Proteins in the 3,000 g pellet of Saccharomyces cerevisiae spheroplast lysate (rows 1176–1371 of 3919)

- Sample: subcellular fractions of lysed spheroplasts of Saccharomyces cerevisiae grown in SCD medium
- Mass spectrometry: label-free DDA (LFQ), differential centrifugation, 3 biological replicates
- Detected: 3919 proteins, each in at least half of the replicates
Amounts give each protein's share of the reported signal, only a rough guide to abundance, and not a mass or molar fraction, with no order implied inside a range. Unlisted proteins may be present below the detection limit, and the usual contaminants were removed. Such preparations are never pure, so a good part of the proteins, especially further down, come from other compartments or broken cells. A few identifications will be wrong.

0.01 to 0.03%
gene name,protein,annotated in
ADE57,"Bifunctional purine biosynthetic protein ADE5,7",cytoplasm
ALG1,Chitobiosyldiphosphodolichol beta-mannosyltransferase,endoplasmic reticulum
ALG5,Dolichyl-phosphate beta-glucosyltransferase,endoplasmic reticulum
ARG3,Ornithine carbamoyltransferase,cytoplasm
ARG4,Argininosuccinate lyase,
ARP7,Actin-related protein 7,nucleus
ATF2,Alcohol O-acetyltransferase 2,lipid droplet and endoplasmic reticulum
BAP2,Leu/Val/Ile amino-acid permease,cell membrane
BCS1,Mitochondrial chaperone BCS1,mitochondrion
BIO2,"Biotin synthase, mitochondrial",mitochondrion
BPT1,Bile pigment transporter 1,vacuole
CAJ1,Protein CAJ1,
COA6,Cytochrome c oxidase assembly factor 6,cytoplasm and nucleus
COQ6,"Ubiquinone biosynthesis monooxygenase COQ6, mitochondrial",mitochondrion
COQ9,"Ubiquinone biosynthesis protein COQ9, mitochondrial",mitochondrion
CTP1,Tricarboxylate transport protein,mitochondrion
CYC3,Holocytochrome-c synthase,mitochondrion
DAP2,Dipeptidyl aminopeptidase B,vacuole
DBP5,ATP-dependent RNA helicase DBP5,cytoplasm and nucleus
EDE1,EH domain-containing and endocytosis protein 1,cytoplasm
EHD3,Small ribosomal subunit protein mS47,mitochondrion
ENV9,Probable oxidoreductase ENV9,lipid droplet and membrane
ERG7,Lanosterol synthase ERG7,lipid droplet and endoplasmic reticulum
FAT1,Very long-chain fatty acid transport protein,lipid droplet and cell membrane
FMC1,"ATP synthase assembly factor FMC1, mitochondrial",mitochondrion
FUS3,Mitogen-activated protein kinase FUS3,nucleus and cytoplasm
FZO1,Mitofusin FZO1,mitochondrion
GAP1,General amino-acid permease GAP1,cell membrane and endoplasmic reticulum
GDI1,Rab GDP-dissociation inhibitor,cytoplasm
GGA2,ADP-ribosylation factor-binding protein GGA2,Golgi
GLE1,mRNA export factor GLE1,nucleus and nuclear pore complex
GPT2,Glycerol-3-phosphate O-acyltransferase 2,lipid droplet and endoplasmic reticulum
GTT1,Glutathione S-transferase 1,endoplasmic reticulum
HEH2,Inner nuclear membrane protein HEH2,nucleus
HIS7,Imidazole glycerol phosphate synthase hisHF,
ICP55,Intermediate cleaving peptidase 55,nucleus and mitochondrion
ISC1,Inositol phosphosphingolipids phospholipase C,endoplasmic reticulum and mitochondrion
ISM1,"Isoleucine--tRNA ligase, mitochondrial",mitochondrion
ISU2,"Iron sulfur cluster assembly protein 2, mitochondrial",mitochondrion
JAC1,"J-type co-chaperone JAC1, mitochondrial",mitochondrion
KEI1,Inositol phosphorylceramide synthase regulatory subunit KEI1,Golgi
LAG1,Ceramide synthase LAG1,endoplasmic reticulum
LCB4,Sphingoid long chain base kinase 4,cell membrane and endoplasmic reticulum
LHP1,La protein homolog,nucleus
LYP1,Lysine-specific permease,membrane
MDM35,Mitochondrial distribution and morphology protein 35,cytoplasm and nucleus
MEU1,S-methyl-5'-thioadenosine phosphorylase,cytoplasm and nucleus
MGR1,Mitochondrial inner membrane i-AAA protease supercomplex subunit MGR1,mitochondrion
MIC10,MICOS complex subunit MIC10,mitochondrion
MLP1,Protein MLP1,nucleus and nuclear pore complex
MPP10,U3 small nucleolar RNA-associated protein MPP10,nucleus and nucleolus
MRM1,"rRNA methyltransferase 1, mitochondrial",mitochondrion
MRP2,Small ribosomal subunit protein uS14m,mitochondrion
MRPL27,Large ribosomal subunit protein mL41,mitochondrion
MRPL32,Large ribosomal subunit protein bL32m,mitochondrion
MRPL51,Large ribosomal subunit protein mL43,mitochondrion
MRPL9,Large ribosomal subunit protein uL3m,mitochondrion
MSY1,"Tyrosine--tRNA ligase, mitochondrial",mitochondrion
MTF1,Mitochondrial transcription factor 1,mitochondrion
NAB2,Nuclear polyadenylated RNA-binding protein NAB2,nucleus and cytoplasm
NAM2,"Leucine--tRNA ligase, mitochondrial",mitochondrion
NAM7,ATP-dependent helicase NAM7,cytoplasm
NAP1,Nucleosome assembly protein,cytoplasm and nucleus
NAS6,Probable 26S proteasome regulatory subunit p28,
NET1,Nucleolar protein NET1,nucleus and nucleolus
NIP7,60S ribosome subunit biogenesis protein NIP7,cytoplasm and nucleus
NMD3,60S ribosomal export protein NMD3,cytoplasm and nucleus
NOC2,Nucleolar complex protein 2,nucleus and nucleolus
NUP60,Nucleoporin NUP60,nucleus and nuclear pore complex
NUS1,Dehydrodolichyl diphosphate synthase complex subunit NUS1,endoplasmic reticulum and lipid droplet
NYV1,Vacuolar v-SNARE NYV1,vacuole
OSH6,Oxysterol-binding protein homolog 6,cytoplasm and cell membrane
PFF1,Vacuolar membrane protease,vacuole
PGC1,Phosphatidylglycerol phospholipase C,mitochondrion and lipid droplet
PKR1,V-type ATPase assembly factor PKR1,endoplasmic reticulum
PMT6,Dolichyl-phosphate-mannose--protein mannosyltransferase 6,endoplasmic reticulum
POB3,FACT complex subunit POB3,nucleus and chromosome
PPA2,"Inorganic pyrophosphatase, mitochondrial",mitochondrion
PRE10,Probable proteasome subunit alpha type-7,cytoplasm and nucleus
PRE4,Proteasome subunit beta type-7,cytoplasm and nucleus
PRE6,Proteasome subunit alpha type-4,cytoplasm and nucleus
PRE9,Proteasome subunit alpha type-3,cytoplasm and nucleus
PRS1,Ribose-phosphate pyrophosphokinase 1,cytoplasm
PRS4,Ribose-phosphate pyrophosphokinase 4,cytoplasm
PSE1,Importin subunit beta-3,cytoplasm and nucleus
RCF1,"Respiratory supercomplex factor 1, mitochondrial",mitochondrion
REB1,DNA-binding protein REB1,nucleus
RIB3,"3,4-dihydroxy-2-butanone 4-phosphate synthase",cytoplasm and nucleus
RLP7,Ribosome biogenesis protein RLP7,nucleus and nucleolus
RPB10,"DNA-directed RNA polymerases I, II, and III subunit RPABC5",nucleus and nucleolus
RPB8,"DNA-directed RNA polymerases I, II, and III subunit RPABC3",nucleus
RPC10,"DNA-directed RNA polymerases I, II, and III subunit RPABC4",nucleus and nucleolus
RPE1,Ribulose-phosphate 3-epimerase,cytoplasm
RPN10,26S proteasome regulatory subunit RPN10,
RPN12,26S proteasome regulatory subunit RPN12,
RPN9,26S proteasome regulatory subunit RPN9,
RPT1,26S proteasome regulatory subunit 7 homolog,cytoplasm and nucleus
RPT6,26S proteasome regulatory subunit 8 homolog,cytoplasm and nucleus
RRP1,Ribosomal RNA-processing protein 1,nucleus and nucleolus
RRS1,Regulator of ribosome biosynthesis,nucleus
RVS167,Reduced viability upon starvation protein 167,cytoplasm and cytoskeleton
SAM37,Sorting assembly machinery 37 kDa subunit,mitochondrion
SCO2,"Protein SCO2, mitochondrial",mitochondrion
SEC11,Signal peptidase complex catalytic subunit SEC11,endoplasmic reticulum
SEC26,Coatomer subunit beta,cytoplasm and Golgi
SER1,Phosphoserine aminotransferase,
SHS1,Seventh homolog of septin 1,membrane and bud neck
SHY1,Cytochrome oxidase assembly protein SHY1,mitochondrion
SPT5,Transcription elongation factor SPT5,nucleus and mitochondrion
SRP102,Signal recognition particle receptor subunit beta,endoplasmic reticulum
SRV2,Adenylyl cyclase-associated protein,cytoplasm and cytoskeleton
STE4,Guanine nucleotide-binding protein subunit beta,
STH1,Nuclear protein STH1/NPS1,nucleus
TIM22,Mitochondrial import inner membrane translocase subunit TIM22,mitochondrion
TRP3,Multifunctional tryptophan biosynthesis protein,
TSC3,Serine palmitoyltransferase-regulating protein TSC3,endoplasmic reticulum
TUB2,Tubulin beta chain,cytoplasm and cytoskeleton
TY1A-PR1/TY1A-A/TY1A-DR4/…,Transposon Ty1-PR1 Gag polyprotein,cytoplasm
TY1B-OL,Transposon Ty1-OL Gag-Pol polyprotein,cytoplasm and nucleus
TYS1,"Tyrosine--tRNA ligase, cytoplasmic",cytoplasm and nucleus
UBA1,Ubiquitin-activating enzyme E1 1,cytoplasm and nucleus
UBP3,Ubiquitin carboxyl-terminal hydrolase 3,
UTP22,U3 small nucleolar RNA-associated protein 22,nucleus and nucleolus
UTP8,U3 small nucleolar RNA-associated protein 8,nucleus and nucleolus
VAN1,Mannan polymerase I complex VAN1 subunit,endoplasmic reticulum and Golgi
VTC3,Vacuolar transporter chaperone 3 complex subunit 3,vacuole and cytoplasm
VTI1,t-SNARE VTI1,prevacuolar compartment membrane and Golgi
WRS1,"Tryptophan--tRNA ligase, cytoplasmic",cytoplasm
WTM1,Transcriptional modulator WTM1,cytoplasm and nucleus
YAR1,Ankyrin repeat-containing protein YAR1,
YIL108W,Putative zinc metalloproteinase YIL108W,cytoplasm
YME2,Mitochondrial escape protein 2,mitochondrion
YPK3,Serine/threonine-protein kinase YPK3,cytoplasm
YPL225W,Protein PBDC1 homolog,cytoplasm
YVC1,Calcium channel YVC1,vacuole
ZIM17,Mitochondrial protein import protein ZIM17,mitochondrion
ZRT3,Zinc-regulated transporter 3,vacuole

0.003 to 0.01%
gene,protein,annotated in
AIM10,"Probable proline--tRNA ligase, mitochondrial",mitochondrion
ALE1,Lysophospholipid acyltransferase,endoplasmic reticulum
ARC15,Actin-related protein 2/3 complex subunit 5,cytoplasm and cytoskeleton
ARC19,Actin-related protein 2/3 complex subunit 4,cytoplasm and cytoskeleton
ARC40,Actin-related protein 2/3 complex subunit 1,cytoplasm and cytoskeleton
ARG2,"Amino-acid acetyltransferase, mitochondrial",mitochondrion
CAF20,Cap-associated protein CAF20,cytoplasm
COX14,Cytochrome c oxidase assembly protein COX14,mitochondrion
DRS2,Phospholipid-transporting ATPase DRS2,Golgi and endosome membrane
ECM16,Probable ATP-dependent RNA helicase DHR1,nucleus and nucleolus
ECM19,Protein ECM19,mitochondrion
ECM31,3-methyl-2-oxobutanoate hydroxymethyltransferase,
ERP3,Protein ERP3,endoplasmic reticulum
EXG2,"Glucan 1,3-beta-glucosidase 2",cell membrane
FIS1,Mitochondrial fission 1 protein,mitochondrion
FMP25,"Protein FMP25, mitochondrial",mitochondrion
FMP42,Protein FMP42,vacuole
GPI8,GPI-anchor transamidase,endoplasmic reticulum
HMG2,3-hydroxy-3-methylglutaryl-coenzyme A reductase 2,endoplasmic reticulum and nucleus
HRI1,Protein HRI1,cytoplasm and nucleus
HSP104,Heat shock protein 104,cytoplasm and nucleus
IMO32,Probable alcohol acetyltransferase,mitochondrion
LRO1,Phospholipid:diacylglycerol acyltransferase,endoplasmic reticulum and nucleus
LSM7,LSM complex subunit LSM7,nucleus and nucleolus
MAK11,Protein MAK11,nucleus and nucleolus
MDM10,Mitochondrial distribution and morphology protein 10,mitochondrion
MGR3,Mitochondrial inner membrane i-AAA protease supercomplex subunit MGR3,mitochondrion
MNN10,"Probable alpha-1,6-mannosyltransferase MNN10",endoplasmic reticulum and Golgi
MRD1,Multiple RNA-binding domain-containing protein 1,nucleus
MSH1,"DNA mismatch repair protein MSH1, mitochondrial",mitochondrion
MTF2,Mitochondrial translation factor 2,mitochondrion
MTR2,mRNA transport regulator MTR2,nucleus
NGL1,RNA exonuclease NGL1,mitochondrion
NOG2,Nucleolar GTP-binding protein 2,nucleus and nucleolus
NSA2,Ribosome biogenesis protein NSA2,nucleus and nucleolus
NUP85,Nucleoporin NUP85,nucleus and nuclear pore complex
OST6,Dolichyl-diphosphooligosaccharide--protein glycosyltransferase subunit OST6,endoplasmic reticulum
PBN1,Protein PBN1,endoplasmic reticulum
PGA1,GPI mannosyltransferase 2 subunit PGA1,endoplasmic reticulum
RIB4,"6,7-dimethyl-8-ribityllumazine synthase",mitochondrion
RLP24,Ribosome biogenesis protein RLP24,cytoplasm and nucleus
RPA43,DNA-directed RNA polymerase I subunit RPA43,nucleus and nucleolus
RPN1,26S proteasome regulatory subunit RPN1,
RPN8,26S proteasome regulatory subunit RPN8,
SCT1,Glycerol-3-phosphate O-acyltransferase 1,endoplasmic reticulum
SER33,D-3-phosphoglycerate dehydrogenase 2,
SNC1,Synaptobrevin homolog 1,endomembrane system
SNQ2,Protein SNQ2,membrane
SOF1,Protein SOF1,nucleus and nucleolus
STT4,Phosphatidylinositol 4-kinase STT4,
TES1,Peroxisomal acyl-coenzyme A thioester hydrolase 1,peroxisome
TIM12,Mitochondrial import inner membrane translocase subunit TIM12,mitochondrion
TUB3,Tubulin alpha-3 chain,cytoplasm and cytoskeleton
TVP18,Golgi apparatus membrane protein TVP18,Golgi
UFE1,Syntaxin UFE1,endoplasmic reticulum
UGO1,Mitochondrial fusion and transport protein UGO1,mitochondrion
YGR266W,Uncharacterized protein YGR266W,
YMR209C,Uncharacterized protein YMR209C,membrane
ZPR1,Zinc finger chaperone ZPR1,cytoplasm and nucleus